Title: Felis catus COX7A2L (BTB domain-containing protein) [A0ABI7Z372]

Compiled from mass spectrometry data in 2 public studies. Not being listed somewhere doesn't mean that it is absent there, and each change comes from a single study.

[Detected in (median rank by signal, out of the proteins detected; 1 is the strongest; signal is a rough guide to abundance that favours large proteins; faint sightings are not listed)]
• oocytes  #770 of 3200 (1 study)
• renal medulla  #1300 of 2400 (1 study)
• renal cortex  #1400 of 2600 (1 study)